# ECHIA – Probable enoyl-CoA hydratase 1, peroxisomal, Arabidopsis thaliana

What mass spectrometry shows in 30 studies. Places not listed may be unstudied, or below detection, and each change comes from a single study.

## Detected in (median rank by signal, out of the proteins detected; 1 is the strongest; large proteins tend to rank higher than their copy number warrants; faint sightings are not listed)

cell suspension culture — no. 960 of 4800 (1 study)
dry seed — no. 760 of 2800 (1 study)
seed — no. 660 of 1400 (3 studies, 290 to 780)
root — no. 1900 of 6600 (5 studies, 1300 to 2800)
seedling — no. 1700 of 4800 (10 studies, middle half 980 to 2300)
cultured cells — no. 2400 of 5100 (2 studies, 940 to 3800)
leaf epidermis (Arabidopsis thaliana with Fusarium graminearum) — no. 2100 of 3600 (1 study)
whole plant — no. 2700 of 5600 (4 studies, 2400 to 5900)
leaf — no. 2600 of 3700 (1 study)
shoot — no. 3100 of 5200 (4 studies, 2400 to 3800)

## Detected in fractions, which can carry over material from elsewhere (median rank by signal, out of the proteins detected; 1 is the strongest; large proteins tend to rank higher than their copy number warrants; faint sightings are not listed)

seed, monosomes — no. 1500 of 6300 (1 study)

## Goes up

150 mM NaCl for 2 days vs untreated, in bes1-D — seedlings of Arabidopsis thaliana bes1-D mutant — 3× (n=3)
lon1-1 mutant vs wild type Col-0 — 8-day-old dark-grown seedlings of Arabidopsis thaliana — 1.6× (n=3)

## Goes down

48 h white light vs 0 h (etiolated) — whole seedlings of Arabidopsis thaliana Col-0 grown 3 days in the dark — 1.9× (n=3)
72 h white light vs 0 h (etiolated) — whole seedlings of Arabidopsis thaliana Col-0 grown 3 days in the dark — 2.5× (n=3)
96 h white light vs 0 h (etiolated) — whole seedlings of Arabidopsis thaliana Col-0 grown 3 days in the dark — 3.6× (n=3)
nitrogen starvation vs control with nitrogen — Arabidopsis thaliana Col-0 plants — 3× (n=4)
nitrogen starvation vs control with nitrogen, in atg5 knockout — Arabidopsis thaliana plants — 2.3× (n=4)
nitrogen starvation vs control with nitrogen, in atg7 knockout — Arabidopsis thaliana plants — 2.3× (n=4)
nitrogen starvation vs control with nitrogen, in atg8 nine-gene mutant — Arabidopsis thaliana plants — 2.7× (n=4)

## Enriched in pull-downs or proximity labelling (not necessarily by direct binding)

mRACE pull-down of MTF-labelled mitochondria vs wild-type negative control, seedlings — mRACE affinity purifications from seedlings of Arabidopsis thaliana — 2.4× (n=4)